# MAT2A S-adenosylmethionine synthase, Macaca mulatta

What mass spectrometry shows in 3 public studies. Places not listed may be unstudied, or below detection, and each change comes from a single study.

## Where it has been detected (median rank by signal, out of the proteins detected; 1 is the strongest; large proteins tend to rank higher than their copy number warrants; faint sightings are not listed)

• kidney [#560 of 5900 (1 study)]
• cecum [#670 of 6500 (1 study)]
• pituitary gland [#720 of 7200 (1 study)]
• adrenal gland [#810 of 7100 (1 study)]
• ovary [#650 of 4400 (1 study)]
• skin of back [#730 of 5300 (1 study)]
• thymus [#900 of 6800 (1 study)]
• hypothalamus [#880 of 6100 (1 study)]
• ileocecum [#850 of 5300 (1 study)]
• supramarginal gyrus [#950 of 6200 (1 study)]
• hippocampus [#920 of 5800 (1 study)]
• spleen [#990 of 6400 (1 study)]
• thyroid gland [#880 of 5000 (1 study)]
• fallopian tube [#1000 of 6400 (1 study)]
• lung [#1000 of 6200 (1 study)]
• superior temporal gyrus [#1000 of 6000 (1 study)]
• duodenum [#1000 of 5900 (1 study)]
• aortic arch [#970 of 4800 (1 study)]
• stomach [#1200 of 6600 (1 study)]
• frontal pole [#1200 of 6000 (1 study)]
• femoral artery [#950 of 3500 (1 study)]
• carotid artery [#1100 of 4500 (1 study)]
• primary visual cortex [#660 of 1200 (1 study)]
• femoral vein [#1100 of 3300 (1 study)]
• uterus [#1400 of 4800 (1 study)]
• entorhinal cortex [#720 of 1300 (1 study)]
• dorsolateral prefrontal cortex [#670 of 1100 (1 study)]
• liver [#1500 of 4900 (1 study)]
• heart [#1300 of 3300 (1 study)]
• skeletal muscle [#1100 of 2000 (1 study)]
• facial skin [#1400 of 3400 (1 study)]
• seminal plasma [#1000 of 1600 (1 study)]